Title: Ubiquitin-like domain-containing protein (TCDM_08498), Trypanosoma cruzi

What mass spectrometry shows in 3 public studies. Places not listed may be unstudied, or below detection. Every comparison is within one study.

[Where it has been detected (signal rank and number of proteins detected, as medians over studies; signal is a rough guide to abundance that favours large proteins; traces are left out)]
* cultured cells	rank 710 of 3200 (3 studies, 600 to 890)
* cultured cells (Trypanosoma cruzi with Rattus norvegicus)	rank 1200 of 3100 (1 study)

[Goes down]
* metacyclic trypomastigotes vs epimastigotes — Trypanosoma cruzi Sylvio X10 metacyclic trypomastigotes purified from culture vs Trypanosoma cruzi Sylvio X10 epimastigotes from axenic culture — 1.6× (n=4)
* amastigotes vs epimastigotes — Trypanosoma cruzi Sylvio X10 amastigotes purified from infected H9-C2 cardiomyocyte cultures vs Trypanosoma cruzi Sylvio X10 epimastigotes from axenic culture — 1.6× (n=4)